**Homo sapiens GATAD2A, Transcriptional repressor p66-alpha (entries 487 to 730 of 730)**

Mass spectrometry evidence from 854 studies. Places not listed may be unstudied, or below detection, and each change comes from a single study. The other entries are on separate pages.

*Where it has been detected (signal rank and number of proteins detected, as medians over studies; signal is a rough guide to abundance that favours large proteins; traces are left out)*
nasal epithelium ALI culture  no. 3000 of 4300 (1 study)
SK-OV-3 cells  no. 3200 of 4800 (3 studies, 1500 to 3400)
pancreas  no. 3600 of 6300 (2 studies, 3000 to 4200)
ovarian carcinoma  no. 3100 of 4400 (1 study)
synovial fibroblasts  no. 3600 of 6000 (1 study)
iPSC-derived endothelial cells  no. 3800 of 6700 (1 study)
kidney cortex  no. 3700 of 6200 (1 study)
CaOV3 cells  no. 3300 of 5000 (1 study)
colon goblet cells  no. 3900 of 6800 (1 study)
iPSC-derived macrophages  no. 4500 of 9100 (1 study)
A549 cells (Homo sapiens with Influenza B virus)  no. 3500 of 5300 (1 study)
retinal pigment epithelium  no. 4000 of 7100 (1 study)
brain  no. 3600 of 5700 (2 studies, 3400 to 3800)
iPSC-derived microglia  no. 3900 of 6500 (1 study)
blastocyst  no. 3700 of 5800 (1 study)
vertebra bone marrow  no. 3600 of 5400 (1 study)
NIH:OVCAR-3 cells  no. 3400 of 4900 (1 study)
microglia  no. 4300 of 7200 (1 study)
pleura  no. 3800 of 5500 (1 study)
jejunal mucosa  no. 4100 of 6400 (1 study)
exocrine pancreas parenchyma  no. 3900 of 5900 (1 study)
mammary xenograft tumor (Homo sapiens with Mus musculus)  no. 4600 of 8100 (1 study)
exocrine pancreas  no. 4200 of 6700 (1 study)
articular chondrocytes  no. 4400 of 7200 (1 study)
bone marrow mesenchymal stromal cells  no. 3900 of 5800 (1 study)
synovial membrane  no. 4400 of 7000 (1 study)
A549-hACE2 cells (Homo sapiens with Severe acute respiratory syndrome coronavirus 2)  no. 4300 of 6700 (1 study)
A549-hACE2 cells  no. 4400 of 6700 (1 study)
organotypic epidermis  no. 4400 of 6700 (1 study)
placenta barrier model  no. 4600 of 7000 (1 study)

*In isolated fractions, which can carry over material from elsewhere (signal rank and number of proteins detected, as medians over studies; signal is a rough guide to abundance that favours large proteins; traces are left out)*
HEK293 cells, chromatin  no. 300 of 4500 (1 study)
KBM-7 cells, chromatin  no. 320 of 3200 (1 study)
Huh7 cells, nucleus  no. 370 of 4200 (1 study)
foreskin fibroblasts, nucleus  no. 570 of 4500 (1 study)
HL-60 cells, nucleus  no. 370 of 1900 (1 study)
HEK293F cells, nucleus  no. 670 of 5100 (1 study)
fibroblasts, nucleus (Homo sapiens with Murine respirovirus)  no. 810 of 6600 (1 study)
fibroblasts, nucleus  no. 820 of 6600 (1 study)
HEK293 cells, polysome fractions 11-20  no. 490 of 2300 (1 study)
HCT116 cells, nucleus  no. 880 of 4700 (1 study)
BEAS-2B cells, nucleus  no. 770 of 3600 (1 study)
SU-DHL-5 cells, chromatin  no. 820 of 3400 (1 study)
MDS-L cells, nucleus  no. 720 of 2400 (1 study)
K562 cells, NP-40-soluble fraction  no. 1100 of 5400 (1 study)
HEK293 cells, polysome fractions 9-10  no. 850 of 2900 (1 study)
MDA-MB-231 cells, nucleus  no. 1100 of 4600 (1 study)
HEK293 cells, nucleoplasm  no. 950 of 3400 (1 study)
HEK293T cells, REEP5-positive ER membrane vesicles  no. 1000 of 3700 (1 study)
RPE1 cells, chromatin  no. 1200 of 4600 (1 study)
engineered vascular tissue, ECM-enriched extract (guanidine)  no. 1700 of 7800 (1 study)
glioblastoma cells, mitochondria-associated membranes  no. 1900 of 7500 (1 study)
HEK293T cells, microsomes  no. 1800 of 6400 (1 study)

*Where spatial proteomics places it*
nucleus  NCI-H727 cells, U2OS cells, HEK293 cells, SGBS preadipocytes
chromatin  U2OS cells, THP-1 cells, CFBE41o- cells, A549 cells

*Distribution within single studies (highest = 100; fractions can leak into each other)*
bone cancer cell lines 100, haematopoietic and lymphoid cancer cell lines 85, autonomic ganglia cancer cell lines 82, urinary tract cancer cells 79, down to pleura cancer cell lines 38
MCF7 cells 100, LCC2 cells 91, HCC1187 cells 91, HCC1569 cells 81, down to BT-549 cells 56
MCF7 cells 100, SUM149PT cells 76, BT-20 cells 72, CAL-51 cells 67, down to T47D cells 47
SUM185PE cells 100, HCC1937 cells 76, MDA-MB-468 cells 72, MDA-MB-231 cells 65, down to HCC1599 cells 54
embryoid bodies 100, induced pluripotent stem cells 85, foreskin fibroblasts 42
MV4-11 cells 100, EOL-1 cells 96, U-937 cells 91, NB4 cells 86, down to HL-60 cells 41
SU.86.86 cells 100, KYSE-270 cells 78, COR-L24 cells 49, TT cells 36
Jurkat cells 100, HEK293T cells 64, CAL-33 cells 52, SK-N-AS cells 46
Huh7 cells 100, PH5CH hepatocytes 93, Hep3B cells 76, HuH-6 cells 53, down to PLC/PRF/5 cells 25
Jurkat cells 100, K562 cells 97, NCI-H1975 cells 82, MCF7 cells 70, down to NCI-H2030 cells 38
SW1990 cells 100, MIA PaCa-2 cells 88, Panc 10.05 cells 71, AsPC-1 cells 38, down to PANC-1 cells 35
Huh7 cells 100, PH5CH cells 93, PH5CH-LTm cells 90, PH5CM-LTb1 cells 79, down to PLC/PRF/5 cells 25
NCI-H1975 cells culture medium 100, NCI-H23 cells culture medium 50, NCI-H1437 cells culture medium 32
GIN8 cells 100, GIN31 cells 87, GIN28 cells 45, astrocytes 40
OVSAHO cells 100, ES-2 cells 92, A2780 cells 88, IGROV1 cells 66, down to JHOC-5 cells 14
fractions of neural stem cells: nucleus 100, whole 17, cytosol 4

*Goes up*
primary B cells isolated from human peripheral blood and cultured | EBV infection (2 days) vs uninfected | 1.3x (n=3)
primary B cells isolated from human peripheral blood and cultured | EBV infection (4 days) vs uninfected | 1.6x (n=3)
primary B cells isolated from human peripheral blood and cultured | EBV infection (7 days) vs uninfected | 1.4x (n=3)
primary human brain microvascular endothelial cells | paraquat (100 µM, 24 h) vs untreated | 2.6x (n=3)
surgically resected breast tissue from patients with triple-negative breast cancer | triple-negative breast tumor vs matched adjacent non-tumor tissue | 1.5x (n=9)
human HCT116 colorectal cancer cells | CSC-enriched spheroids in serum-free 3D culture vs adherent parental cells in serum-containing medium | 3.2x (n=3)
crude chromatin fraction of human HEK293 cells | heat shock vs control | 1.7x (n=3)
human HFF-1 foreskin fibroblasts | HCMV infection (72 h) vs mock, in wild-type cells | 1.7x (n=4)
human HFF-1 foreskin fibroblasts | HCMV infection (72 h) vs mock, in ZAP knockout cells | 1.9x (n=4)
human induced pluripotent stem cells 201B7 vs human dermal fibroblasts HDF1388 in culture | iPSC 201B7 vs parental dermal fibroblasts | 5.4x (n=3)
human induced pluripotent stem cells differentiated into keratinocytes in culture | passage 0 vs day 17 of differentiation | 1.9x (n=5)
human Ff-I01 iPSCs differentiated into hepatocyte-like cells in 2D culture | day 7 of differentiation vs day 0 iPSCs | 1.5x (n=3)
human SW620 colorectal cancer cells | oxaliplatin vs untreated, both with scramble siRNA | 7x (n=3)
human SW620 colorectal cancer cells | oxaliplatin vs untreated, both with OGT knockdown | 2.7x (n=3)

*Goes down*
human 1BR3-hTERT immortalized fibroblasts | 6 Gy irradiation (48 h) vs untreated, in PBRM1 knockout cells | 1.6x (n=2)
human 22Rv1 prostate cancer cells | PeS-9 (4 µM, 48 h) vs DMSO vehicle | 1.7x (n=3)
human 22Rv1 prostate cancer cells vs human RWPE-1 benign prostate epithelial cells | 22Rv1 prostate cancer cells vs benign RWPE-1 cells, both in MEM | 2.4x (n=3)
human A549 lung adenocarcinoma cells | bleomycin (60 ug/mL, 72 h) vs DMSO control | 1.6x (n=5)
human acute myeloid leukaemia cells | TGS1 knockdown vs control shRNA | 1.8x (n=3)
human cerebral organoids derived from stem cells | day 43 vs day 0 of differentiation | 1.4x (n=4)
human cerebral organoids derived from stem cells | day 120 vs day 0 of differentiation | 1.6x (n=4)
10-week cortical organoids differentiated from human induced pluripotent stem cells vs human induced pluripotent stem cells (UCLiOO017-A-1 line) | cortical organoids (IDMA medium) vs undifferentiated iPSCs | 13x (n=3)
human neural stem cells differentiated in culture for 14 days vs human neural stem cells in culture | 14 days of differentiation (PBS) vs undifferentiated | 1.9x (n=3)
human EW-7 Ewing sarcoma cells with doxycycline-inducible EWSR1-FLI1 shRNA | doxycycline-induced EWSR1-FLI1 knockdown vs untreated | 1.8x (n=3)
urea-soluble insoluble fraction of human HEK293 cells transfected with huntingtin exon 1 constructs | Httex1 72Q vs Httex1 16Q | 1.7x (n=3)
human HL-60 acute myeloid leukemia cells | venetoclax-azacitidine resistant subline vs parental | 2x (n=4)
human HT-1080 fibrosarcoma cells | miR-940 overexpression vs control pre-miR transfection | 5.4x (n=4)
human imBMEP-A immortalized bone marrow erythroid progenitor cells | day 7 vs day 0 of differentiation | 2.5x (n=8)
NP-40-insoluble fraction of human IMR90 lung fibroblasts | replicative senescent vs proliferative, both ATP-supplemented | 1.6x (n=4)
proliferative early-passage human IMR90 lung fibroblasts | Inflachromene (5 days) vs untreated | 2x (n=3)
proliferative early-passage human IMR90 lung fibroblasts | DMAG-17 (3 days) vs untreated | 1.6x (n=3)
proliferative early-passage human IMR90 lung fibroblasts | serum starvation (0.01% FBS, 1 day) vs complete medium | 2x (n=3)
induced hepatocytes differentiated from human iPSCs in culture vs human induced pluripotent stem cells | induced hepatocytes vs iPSCs, both control | 2.3x (n=5)
human hiPSC-derived Ngn2-induced neurons vs human hiPSCs | Ngn2-induced neurons (18 days) vs hiPSCs | 2.4x (n=2)
H9 human embryonic stem cells differentiating into induced neurons by NGN2 induction | day 2 vs day 0 of neuronal differentiation | 1.6x (n=2)
H9 human embryonic stem cells differentiating into induced neurons by NGN2 induction | day 4 vs day 0 of neuronal differentiation | 1.6x (n=2)
H9 human embryonic stem cells differentiating into induced neurons by NGN2 induction | day 6 vs day 0 of neuronal differentiation | 1.7x (n=2)
H9 human embryonic stem cells differentiating into induced neurons by NGN2 induction | day 8 vs day 0 of neuronal differentiation | 1.9x (n=2); this study has 2 more such comparisons
human iPSC-derived NGN2-induced glial-free excitatory neurons (igNeurons) differentiated from iPSCs | 9 days of differentiation vs undifferentiated iPSCs | 2.1x (n=3)
human iPSC-derived cells carrying doxycycline-inducible NGN2, cultured feeder-free | day 7 of neuronal induction vs undifferentiated iPSCs | 2.8x (n=3)
human iPSC-derived cells carrying doxycycline-inducible NGN2, cultured feeder-free | day 14 of neuronal induction vs undifferentiated iPSCs | 3.4x (n=3)
human iPSC-derived cardiomyocytes | day 60 vs day 5 of maturation, cTnC D65A mutant | quantified only in D65A day 5 (n=3)
human iPSC-derived endothelial cells vs human induced pluripotent stem cells | iPSC-derived endothelial cells (day 21) vs undifferentiated iPSCs | 1.9x (n=3)
human induced pluripotent stem cells differentiated into keratinocytes in culture | day 17 of differentiation vs day 0 | 3x (n=5)
human KOLF2.1J iPSCs differentiated into neurons in culture | day 7 of neuronal differentiation vs undifferentiated iPSCs | 2x (n=5)
human KOLF2.1J iPSCs differentiated into neurons in culture | day 10 of neuronal differentiation vs undifferentiated iPSCs | 2.7x (n=5)
human KOLF2.1J iPSCs differentiated into neurons in culture | day 14 of neuronal differentiation vs undifferentiated iPSCs | 3.8x (n=5)
human KOLF2.1J iPSCs differentiated into neurons in culture | day 21 of neuronal differentiation vs undifferentiated iPSCs | 4.6x (n=5)
human KOLF2.1J iPSCs differentiated into neurons in culture | day 28 of neuronal differentiation vs undifferentiated iPSCs | 6.3x (n=5)
human Ff-I01 iPSCs differentiated into hepatocyte-like cells in 2D culture | day 13 of differentiation vs day 0 iPSCs | 1.4x (n=3)
human Ff-I01 iPSCs differentiated into hepatocyte-like cells in 2D culture | day 17 of differentiation vs day 0 iPSCs | 2.1x (n=2)
human Ff-I01 iPSCs differentiated into hepatocyte-like cells in 2D culture | day 21 of differentiation vs day 0 iPSCs | 2.1x (n=3)
human jejunal enteroids derived from adult stem cells | apical-out suspension culture vs Matrigel culture, both in differentiation medium for 6 days | 3.6x (n=4)
human K029A melanoma cells | chronic BRAF-inhibitor resistant vs parental, both DMSO-treated | 1.3x (n=3)
NP-40-soluble proteins of human K562 cells | heat shock (0 h recovery) vs mock shock | 1.6x (n=3)
NP-40-soluble proteins of human K562 cells | heat shock (1 h recovery) vs mock shock | 1.4x (n=3)
human LNCaP prostate cancer cells vs human RWPE-1 benign prostate epithelial cells | LNCaP prostate cancer cells vs benign RWPE-1 cells, both in MEM | 1.9x (n=3)
human LNCaP cells grown in charcoal-stripped serum medium | 10 nM R1881 vs ethanol vehicle | 1.5x (n=3)
human LUHMES cells differentiated towards neurons in culture | day 15 of differentiation vs day 0, wild type | 2x (n=3)
human MCF-7 breast cancer cells FACS-sorted from 3D spheroids | co-culture with neural progenitor cells vs spheroids alone | 1.3x (n=4)
human MCF7 breast cancer cells | STARD7 shRNA knockdown vs control shRNA | 1.8x (n=3)
human MCF7 breast cancer cells | long-term estrogen-deprived (LTED) vs parental, both serum-starved and unstimulated | 2.1x (n=3)
human MCF7 breast cancer cells | long-term estrogen-deprived (LTED) cells in their own estrogen-free medium vs parental cells in normal medium | 2.2x (n=3)
human MCF7 breast cancer cells | long-term estrogen deprivation vs parental regular medium | 2.3x (n=3)
human MDA-MB-231 breast cancer cells | palbociclib (7 days) vs DMSO, in serum-containing medium | 1.8x (n=2)
human MDA-MB-231 breast cancer cells | palbociclib (7 days) vs DMSO, serum-free medium for the last 24 h | 1.7x (n=3)
human mesenchymal stem cells during induced adipogenic differentiation | day 2 vs day 0 of adipogenic induction, no inhibitor | 1.6x (n=3)
human MHH-ES-1 Ewing sarcoma cells with doxycycline-inducible EWSR1-FLI1 shRNA | doxycycline-induced EWSR1-FLI1 knockdown vs untreated | 1.6x (n=3)
primary human myotubes differentiated in culture from skeletal muscle myoblasts in serum-free medium | day 10 vs day 1 of differentiation, without IGF1 | 2.6x (n=4)
primary human myotubes differentiated in culture from skeletal muscle myoblasts in serum-free medium | day 10 vs day 1 of differentiation, with IGF1 | 2.4x (n=4)
human NB1 neuroblastoma cells | ALKAL2 with lorlatinib vs ALKAL2 alone, 24 h | 1.3x (n=2)
human NCI-H1944 lung adenocarcinoma cells | IFN-γ (48 h) vs no IFN-γ, both with PTP4A1 siRNA | 1.3x (n=3)
human OMM2.5 uveal melanoma cells expressing Cas9 with a doxycycline-inducible CDS2 sgRNA | doxycycline-induced CDS2 knockout vs DMSO vehicle | 1.4x (n=3)
human high-grade serous ovarian cancer cells | BCL2 inhibitor (72 h) vs DMSO | 1.6x (n=3)
human PANC-1 pancreatic cancer cells | RMC-7977 (168 h) vs DMSO | 1.8x (n=3)
pancreatic cells differentiated in vitro from human embryonic stem cell line HUES8 | day 59 duct-like organoids vs day 13 pancreatic progenitors | 1.5x (n=3)
primary proximal tubular epithelial cells cultured from human kidney | hypoxia (1% O2, 24 h) vs normoxia (20% O2, 24 h) | 1.4x (n=3)
human ReNcell neural stem cells differentiated into neurons | day 3 vs day 0 of neuronal induction, 2D culture | 1.7x (n=2)
human ReNcell neural stem cells differentiated into neurons | day 8 vs day 0 of neuronal induction, 2D culture | 2x (n=2)
human ReNcell neural stem cells differentiated into neurons | day 18 vs day 0 of neuronal induction, 2D culture | 2.1x (n=2)
human ReNcell neural stem cells differentiated into neurons | day 3 vs day 0 of neuronal induction, 3D culture | 1.6x (n=2); this study has 2 more such comparisons
human SH-SY5Y neuroblastoma cells | retinoic acid (7 days) vs vehicle | quantified only in vehicle 7 d (n=3)
human SH-SY5Y neuroblastoma cells | retinoic acid then retinoic acid plus TPA in 3% FBS for 6 days vs undifferentiated | 1.7x (n=3)
human SH-SY5Y neuroblastoma cells | differentiation for 10 days vs undifferentiated, wild type | 2.1x (n=3)
intact dorsal forebrain-enriched telencephalic organoids grown from human H9 embryonic stem cells | day 90 vs day 60 | 1.3x (n=3)
human THP-1 cells | Semliki Forest virus infection vs mock | 1.7x (n=4)
PMA-differentiated human THP-1 macrophages | MVA infection (12 h) vs mock-infected (12 h) | 1.6x (n=2)
PMA-differentiated human THP-1 macrophages | MVA infection with cytosine arabinoside (12 h) vs mock-infected (12 h) | 1.6x (n=2)
PMA-differentiated human THP-1 macrophages vs human THP-1 cells | PMA-differentiated M0 macrophages vs undifferentiated THP-1 monocytes | 2.3x (n=3)
human U937 promonocytic cells | DON vs untreated | 1.3x (n=3)
human U937 promonocytic cells | DON plus prostratin vs untreated | 1.4x (n=3)
human WERI-RB1 retinoblastoma cells | etoposide-resistant WERI-ETOR vs parental WERI-RB1 | 1.9x (n=5)
human WI-38 fibroblast cells | aging vs control | 2.7x

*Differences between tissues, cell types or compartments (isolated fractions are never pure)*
Homo sapiens A549 cells | late vs early endosomes, infected without amphotericin B | 2.4x higher (n=3)
Homo sapiens CD4+ T cells | nucleus vs cytosol, resting cells | 4.7x higher (n=3)
Homo sapiens cultured cells | nucleus vs cytoplasm in mock-infected cells | 6.9x higher (n=4)
Homo sapiens | fibroblasts vs iPSCs | 2x lower (n=3)
Homo sapiens | foreskin fibroblasts vs H9 embryonic stem cells | 1.3x lower (n=3)
Homo sapiens | foreskin fibroblasts vs HS980 embryonic stem cells | 1.6x lower (n=3)
Homo sapiens foreskin fibroblasts | nuclear vs cytoplasmic fraction, mock-infected | 60x higher (n=3)
Homo sapiens HEK293F cells | nuclear fraction vs cytoplasmic fraction | 13x higher (n=4)
human HEK293T cells expressing cleavable epitope-tagged SEC61b | microsomes vs cell lysate | 1.3x lower (n=3)
Homo sapiens | HepG2 cells vs PH5CH hepatocytes | 2.2x lower (n=3)
Homo sapiens | HLE cells vs PH5CH hepatocytes | 3x lower (n=3)
Homo sapiens iPSC-derived cortical neurons | neurites vs somata, wild-type ZNF804A | 2.9x lower (n=5)
Homo sapiens | KURAMOCHI vs OVSAHO cells | 4.1x lower (n=6)
Homo sapiens | liver sinusoidal endothelial cells vs hepatocytes | 3.6x higher (n=3)
human neural stem cells | nucleus vs whole cell input | 5.5x higher (n=4)
human neural stem cells | nucleus vs cytosol | 19x higher (n=4)
Homo sapiens | hSYN1::dTomato+ neurons vs SOX2::EGFP+ progenitors at day 40 | 1.4x lower (n=3)
Homo sapiens | RKO cells vs iPSCs | 1.3x lower (n=3)

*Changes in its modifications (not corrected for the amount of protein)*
K432 acetylation (Q86YP4): human HAP1 cells | HDAC3 knockout with catalytically inactive HDAC3 vs wild type | 1.8x higher (n=3)
K93 acetylation (Q86YP4): human HAP1 cells | MS-275 (3 µM, 24 h) vs untreated | 1.4x higher (n=3)
S100 phosphorylation (Q86YP4): human MDA-MB-231 breast cancer cells | 500 nM HSND80 (4 h) vs DMSO | 1.7x higher (n=4)
S100 phosphorylation (Q86YP4): human MM.1S multiple myeloma cells | z-VAD-FMK added to carfilzomib vs carfilzomib alone | 2.3x lower (n=3)
S100 phosphorylation (Q86YP4): human OVCAR5 ovarian cancer cells | cisplatin for 24 h vs untreated, V5 control cells | 7x higher (n=4)
S100 phosphorylation (Q86YP4): human retinal pigment epithelial cells | okadaic acid vs untreated | 1.4x lower (n=3)
S100 phosphorylation (Q86YP4): human RPE-1 retinal pigment epithelial cells | DYRK1A(WT)-SFB overexpression vs parental | 1.5x higher (n=4)
S100 phosphorylation (Q86YP4): human RPE-1 retinal pigment epithelial cells | kinase-dead DYRK1A(K188R)-SFB vs wild-type DYRK1A-SFB overexpression | 1.6x lower (n=4)
S100 phosphorylation (Q86YP4): human SW-480 colorectal adenocarcinoma cells | LB-100 (4 µM, 12 h) vs untreated | 1.6x lower (n=4)
S107 phosphorylation (Q86YP4): human A549 cells | HBSS starvation (1 h) vs fed DMEM | 1.7x lower (n=6)
S107 phosphorylation (Q86YP4): human cardiac myocytes (HCM) in culture | 10% serum (10 min) vs untreated | 2.2x lower (n=4)
S107 phosphorylation (Q86YP4): human HCT116 cells | Salmonella infection (30 min) vs uninfected | 1.7x lower (n=3)
S107 phosphorylation (Q86YP4): human OVCAR5 ovarian cancer cells | cisplatin for 24 h vs untreated, V5 control cells | 5.1x higher (n=4)
S107 phosphorylation (Q86YP4): human SW-480 colorectal adenocarcinoma cells | LB-100 (4 µM, 12 h) vs untreated | 1.5x lower (n=4)
S113 phosphorylation (Q86YP4): human cardiac myocytes (HCM) in culture | 10% serum (10 min) vs untreated | 4.2x lower (n=4)
S113 phosphorylation (Q86YP4): human SW-480 colorectal adenocarcinoma cells | LB-100 (4 µM, 12 h) vs untreated | 12x higher (n=4)
S114 phosphorylation (Q86YP4): human 59M ovarian cancer cells | CT45 siRNA vs control siRNA, carboplatin | 1.9x higher (n=4)
S114 phosphorylation (Q86YP4): human A549 cells | HBSS starvation (1 h) vs fed DMEM | 1.8x lower (n=6)
S114 phosphorylation (Q86YP4): human retinal pigment epithelial cells | USP7 inhibitor (4 h) vs untreated | 1.4x lower (n=2)
S114 phosphorylation (Q86YP4): human retinal pigment epithelial cells | okadaic acid vs untreated | 1.6x lower (n=3)
S114 phosphorylation (Q86YP4): human RPE-1 retinal pigment epithelial cells | kinase-dead DYRK1A(K188R)-SFB vs wild-type DYRK1A-SFB overexpression | 1.4x higher (n=4)
S136 phosphorylation (Q86YP4): human pluripotent stem cells differentiating into cerebral organoids | 8 days vs 0 min of differentiation | 2.6x lower (n=4)
S137 phosphorylation (Q86YP4): human pluripotent stem cells differentiating into cerebral organoids | 4 days vs 0 min of differentiation | 2.5x lower (n=4)
S137 phosphorylation (Q86YP4): human pluripotent stem cells differentiating into cerebral organoids | 8 days vs 0 min of differentiation | 4.2x lower (n=4)
S340 phosphorylation (Q86YP4): human BL-2 Burkitt lymphoma cells | 30 min anti-IgM stimulation vs unstimulated, both with DMSO solvent | 1.4x lower (n=2)
S340 phosphorylation (Q86YP4): FACS-sorted erythroid cells from in vitro differentiation of human CD34+ hematopoietic stem and progenitor cells | orthochromatic stage vs polychromatophilic stage | 4.1x lower (n=4)
S340 phosphorylation (Q86YP4): human HCT116 cells | Salmonella infection (30 min) vs uninfected | 1.8x lower (n=3)
S340 phosphorylation (Q86YP4): human retinal pigment epithelial cells | USP7 inhibitor (4 h) vs untreated | 1.7x lower (n=2)
S340 phosphorylation (Q86YP4): human RPE1 epithelial cells | DYRK1B-SFB overexpression (doxycycline, 36 h) vs DYRK1B control line | 1.7x lower (n=2)
S340 phosphorylation (Q86YP4): human SW837 colorectal cancer cells | MRTX1257 (72 h) vs DMSO | 1.3x lower (n=4)
S340 phosphorylation (Q86YP4): human U251 glioblastoma cells | 10 µM ALGERNON (72 h) vs untreated | 2.2x higher (n=4)
S340 phosphorylation (Q86YP4): human U2OS osteosarcoma cells | ionizing irradiation vs untreated, urea lysis | 1.5x lower (n=3)
S546 phosphorylation (Q86YP4): human BL-2 Burkitt lymphoma cells | 30 min anti-IgM stimulation vs unstimulated, both with DMSO solvent | 1.6x lower (n=2)
S546 phosphorylation (Q86YP4): human cardiac myocytes (HCM) in culture | 10% serum (10 min) vs untreated | 5.1x higher (n=4)
S546 phosphorylation (Q86YP4): human NCI-H358 lung cancer cells | MRTX1257 (24 h) vs DMSO | 1.4x lower (n=4)
S546 phosphorylation (Q86YP4): human JMSU1 bladder cancer cells | erdafitinib-resistant vs parental | 3x higher (n=3)
S546 phosphorylation (Q86YP4): human MIA PaCa-2 pancreatic cancer cells | MRTX1257 (24 h) vs DMSO | 1.5x lower (n=4)
S546 phosphorylation (Q86YP4): human OVCAR5 ovarian cancer cells | cisplatin for 24 h vs untreated, V5-CT45 cells | 1.6x higher (n=4)
S546 phosphorylation (Q86YP4): human PANC-1 pancreatic carcinoma cells | vvDD-IL2 vaccinia virus infection vs mock | 2.1x lower (n=4)
S546 phosphorylation (Q86YP4): human SW-480 colorectal adenocarcinoma cells | LB-100 (4 µM, 12 h) vs untreated | 3x higher (n=4)
S546 phosphorylation (Q86YP4): human U251 glioblastoma cells | 10 µM ALGERNON (72 h) vs untreated | 2.3x higher (n=4)
S548 phosphorylation (Q86YP4): human BL-2 Burkitt lymphoma cells | 30 min anti-IgM stimulation vs unstimulated, both with DMSO solvent | 1.5x lower (n=2)
S548 phosphorylation (Q86YP4): human OVCAR5 ovarian cancer cells | cisplatin for 24 h vs untreated, V5-CT45 cells | 1.6x higher (n=4)
S548 phosphorylation (Q86YP4): human SW-480 colorectal adenocarcinoma cells | LB-100 (4 µM, 12 h) vs untreated | 2.2x higher (n=4)
S548 phosphorylation (Q86YP4): human U251 glioblastoma cells | 10 µM ALGERNON (72 h) vs untreated | 1.6x higher (n=4)
S598 phosphorylation (Q86YP4): human A549 cells | HBSS starvation (1 h) vs fed DMEM | 2.3x lower (n=6)
S598 phosphorylation (Q86YP4): human BL-2 Burkitt lymphoma cells | 30 min anti-IgM stimulation vs unstimulated, both with DMSO solvent | 1.8x lower (n=2)
S598 phosphorylation (Q86YP4): human SW-480 colorectal adenocarcinoma cells | LB-100 (4 µM, 12 h) vs untreated | 2.6x higher (n=4)
T188 phosphorylation (Q86YP4): human RPE-1 retinal pigment epithelial cells | kinase-dead DYRK1A(K188R)-SFB vs wild-type DYRK1A-SFB overexpression | 1.4x lower (n=4)
T189 phosphorylation (Q86YP4): human MIA PaCa-2 pancreatic cancer cells | MRTX1257 (24 h) vs DMSO | 1.4x lower (n=4)
T189 phosphorylation (Q86YP4): human pancreatic ductal adenocarcinoma cells | copanlisib plus subasumstat (24 h) vs vehicle control (24 h) | 1.5x lower (n=3)
T189 phosphorylation (Q86YP4): human pluripotent stem cells differentiating into cerebral organoids | 8 days vs 0 min of differentiation | 1.3x lower (n=4)
T20 phosphorylation (Q86YP4): human retinal pigment epithelial cells | USP7 inhibitor (2 h) vs untreated | 1.4x higher (n=3)
T20 phosphorylation (Q86YP4): human retinal pigment epithelial cells | USP7 inhibitor (4 h) vs untreated | 1.6x higher (n=2)
T20 phosphorylation (Q86YP4): human retinal pigment epithelial cells | okadaic acid vs untreated | 1.6x higher (n=3)
T49 phosphorylation (Q86YP4): human cardiac myocytes (HCM) in culture | 10% serum (10 min) vs untreated | 1.9x lower (n=4)
T49 phosphorylation (Q86YP4): human primary CD8+ T cells | prostaglandin E2 vs untreated | 3.4x lower (n=5)
T49 phosphorylation (Q86YP4): human NCI-H358 lung cancer cells | MRTX1257 (24 h) vs DMSO | 1.3x higher (n=4)
T49 phosphorylation (Q86YP4): human RPE1 epithelial cells | DYRK1B-SFB overexpression (doxycycline, 36 h) vs DYRK1B control line | 2.4x higher (n=2)
T49 phosphorylation (Q86YP4): human RPE-1 retinal pigment epithelial cells | DYRK1A(WT)-SFB overexpression vs parental | 1.6x higher (n=4)
T49 phosphorylation (Q86YP4): human RPE-1 retinal pigment epithelial cells | kinase-dead DYRK1A(K188R)-SFB vs wild-type DYRK1A-SFB overexpression | 2.2x lower (n=4)
T49 phosphorylation (Q86YP4): differentiated human SGBS adipocytes at day 12 | 2 µM rosiglitazone vs solvent control | 2.1x higher (n=4)
T57 phosphorylation (Q86YP4): human MIA PaCa-2 cells | 10% serum (10 min) vs untreated | 15x lower (n=4)